**RTL8B – Retrotransposon Gag-like protein 8B, Homo sapiens**

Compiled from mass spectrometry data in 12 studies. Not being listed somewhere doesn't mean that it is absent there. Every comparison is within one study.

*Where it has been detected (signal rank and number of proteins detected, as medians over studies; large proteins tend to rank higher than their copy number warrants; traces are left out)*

- A549 cells (Homo sapiens with Influenza A virus); rank 3100 of 8600 (1 study)
- glioblastoma primary cells; rank 2200 of 3200 (1 study)
- T47D cells; rank 3300 of 6900 (1 study)
- BT-549 cells; rank 3600 of 7000 (1 study)
- A549 cells; rank 4200 of 7900 (1 study)
- MDA-MB-231 cells; rank 4600 of 8200 (2 studies, 3500 to 5700)
- Flp-In 293 cells; rank 4400 of 7700 (1 study)
- HEK293 Flp-In cells; rank 5000 of 8400 (1 study)
- fibroblasts; rank 4900 of 7600 (1 study)
- hTERT RPE-1 cells; rank 5100 of 7800 (2 studies, 4700 to 5500)

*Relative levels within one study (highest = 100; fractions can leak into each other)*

- LCC2 cells 100, MCF7 cells 74, HCC1569 cells 70, HCC70 cells 61, down to HCC1937 cells 36

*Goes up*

- day 6 vs day 0 of neuronal differentiation — H9 human embryonic stem cells differentiating into induced neurons by NGN2 induction — 1.6× (n=2)
- day 8 vs day 0 of neuronal differentiation — H9 human embryonic stem cells differentiating into induced neurons by NGN2 induction — 1.9× (n=2)
- day 10 vs day 0 of neuronal differentiation — H9 human embryonic stem cells differentiating into induced neurons by NGN2 induction — 2× (n=2)
- day 12 vs day 0 of neuronal differentiation — H9 human embryonic stem cells differentiating into induced neurons by NGN2 induction — 2× (n=2)
- long-term estrogen-deprived (LTED) cells in their own estrogen-free medium vs parental cells in normal medium — human MCF7 breast cancer cells — 2.7× (n=3)
- tamoxifen-resistant (TAMR) cells with 4-hydroxytamoxifen vs parental cells in normal medium — human MCF7 breast cancer cells — 1.6× (n=3)

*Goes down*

- day 1 vs day 0 of neuronal differentiation — H9 human embryonic stem cells differentiating into induced neurons by NGN2 induction — 1.4× (n=2)